## CHLRE_13g577450v5 glycerol-3-phosphate dehydrogenase in Chlamydomonas reinhardtii

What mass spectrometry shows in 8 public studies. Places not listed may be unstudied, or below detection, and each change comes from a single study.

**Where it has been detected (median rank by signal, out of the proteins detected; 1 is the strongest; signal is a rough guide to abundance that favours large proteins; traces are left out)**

* cultured cells [no. 2000 of 3600 (7 studies, 900 to 3900)]

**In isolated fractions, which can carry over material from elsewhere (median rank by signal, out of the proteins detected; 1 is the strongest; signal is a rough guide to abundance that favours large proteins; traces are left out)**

* cultured cells, mitochondria [no. 160 of 600 (1 study)]

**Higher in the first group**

* Chlamydomonas reinhardtii CC-4349 cells grown photoautotrophically | very low CO2 (24 h) vs high CO2, in wild type | 2.6x (n=6)